Escherichia coli slyA, Transcriptional regulator SlyA [P0A8W2]

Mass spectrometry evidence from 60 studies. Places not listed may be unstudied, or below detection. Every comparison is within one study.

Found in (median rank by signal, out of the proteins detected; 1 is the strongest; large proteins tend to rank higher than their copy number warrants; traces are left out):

* cultured cells (Escherichia coli with Escherichia phage hildybeyeler) — #780 of 2400 (1 study)
* cultured cells — #770 of 1900 (52 studies, middle half 590 to 920)
* biofilm — #970 of 2100 (2 studies, 740 to 1200)
* cultured cells (Escherichia coli with Escherichia virus T7) — #1100 of 2700 (1 study)
* cultured cells (Escherichia coli with Eggerthella lenta) — #820 of 1300 (1 study)

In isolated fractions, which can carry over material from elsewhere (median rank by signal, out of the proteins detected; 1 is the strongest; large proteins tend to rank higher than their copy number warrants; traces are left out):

* cultured cells, insoluble fraction — #470 of 2200 (1 study)
* cultured cells, soluble fraction — #610 of 2100 (1 study)

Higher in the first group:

* Escherichia coli K12 cells recovered from titanium discs after 24 h; nanopillar surface NW-850-5 vs smooth titanium control surface: 1.6-fold (n=3)
* engineered E. coli strain MX203 cultures; 0.05 mM IPTG vs no IPTG, phaB plasmid: 1.6-fold (n=3)
* human SNU-C5 colorectal cancer cells; EPEC-0 infection (2 h) vs uninfected: 9.2-fold (n=2)
* human SNU-C5 colorectal cancer cells; EPEC-1 infection (2 h) vs uninfected: 42-fold (n=2)
* human SNU-C5 colorectal cancer cells; EPEC-2 infection (2 h) vs uninfected: 32-fold (n=2)
* human SNU-C5 colorectal cancer cells; EPEC-1 TirAA infection (2 h) vs uninfected: 50-fold (n=2)

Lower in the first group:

* Escherichia coli W3110 Δrha cells carrying a rhamnose-inducible expression vector, grown in LB; periplasmic hGH production (DsbA signal peptide) vs empty vector: 2.3-fold (n=3)
* Escherichia coli W3110 Δrha cells carrying a rhamnose-inducible expression vector, grown in LB; periplasmic hGH production (Hbp signal peptide) vs empty vector: 2.7-fold (n=3)
* Escherichia coli W3110 Δrha cells carrying a rhamnose-inducible expression vector, grown in LB; periplasmic hGH production (OmpA signal peptide) vs empty vector: 3-fold (n=3)
* Escherichia coli W3110 Δrha cells carrying a rhamnose-inducible expression vector, grown in LB; periplasmic hGH production (PhoA signal peptide) vs empty vector: 1.8-fold (n=3)
* Escherichia coli K-12 MG1655 cells grown in MOPS glucose minimal medium; aerobic vs anaerobic growth, wild type: 1.8-fold (n=3)
* Escherichia coli ATCC 25922 grown to early stationary phase in Mueller-Hinton broth; nitroxoline-resistant mutant M1 vs wild type: 2.7-fold (n=4)
* Escherichia coli ATCC 25922 grown to early stationary phase in Mueller-Hinton broth; nitroxoline-resistant mutant M10 vs wild type: 2.3-fold (n=4)

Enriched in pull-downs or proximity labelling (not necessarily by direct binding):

* probe-labelled Escherichia coli K-12 cells, avidin pull-down; probe A-PM-P2 50 µM vs DMSO: 2-fold (n=4)